**TG 16:1_40:6**

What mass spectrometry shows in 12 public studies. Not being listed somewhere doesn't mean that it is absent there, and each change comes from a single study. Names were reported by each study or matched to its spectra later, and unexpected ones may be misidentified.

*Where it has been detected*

  blood plasma (Homo sapiens); 3 studies
  liver (Mus musculus); 2 studies
  blood serum (Homo sapiens); 1 study
  umbilical cord blood plasma (Homo sapiens); 1 study
  MCF-7 cells (Homo sapiens); 1 study
  A549 cells (Homo sapiens); 1 study
  liver tumor (Mus musculus); 1 study
  white adipose tissue (Myotis lucifugus); 1 study

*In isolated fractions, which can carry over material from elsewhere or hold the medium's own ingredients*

  SH-SY5Y cells, endolysosomes (Homo sapiens); 1 study

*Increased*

  TLR2 ligand (48 h) vs no ligand, both preloaded with acetylated LDL, in bone marrow-derived macrophages from male C57BL/6J mice: 2.1× (n=4)
  TLR3 ligand (48 h) vs no ligand, both preloaded with acetylated LDL, in bone marrow-derived macrophages from male C57BL/6J mice: 5.4× (n=4)
  TLR4 ligand (48 h) vs no ligand, both preloaded with acetylated LDL, in bone marrow-derived macrophages from male C57BL/6J mice: 8.8× (n=4)
  TLR7 ligand (48 h) vs no ligand, both preloaded with acetylated LDL, in bone marrow-derived macrophages from male C57BL/6J mice: 7.7× (n=4)
  TLR9 ligand (48 h) vs no ligand, both preloaded with acetylated LDL, in bone marrow-derived macrophages from male C57BL/6J mice: 2× (n=4)
  TLR3 ligand (48 h) vs untreated, in bone marrow-derived macrophages differentiated in culture from C57BL/6J mice: 10× (n=4)
  TLR4 ligand (48 h) vs untreated, in bone marrow-derived macrophages differentiated in culture from C57BL/6J mice: 4.4× (n=4)
  TLR7 ligand (48 h) vs untreated, in bone marrow-derived macrophages differentiated in culture from C57BL/6J mice: 1.8× (n=4)
  high fat diet vs control diet, both PBS injected, in liver of adult male C57BL/6N mice: 9.2× (n=4)
  giredestrant (1 nM, 7 days) vs DMSO, in human MCF-7 breast cancer cells: 2× (n=4)
  giredestrant plus palbociclib (7 days) vs DMSO, in human MCF-7 breast cancer cells: 4.5× (n=4)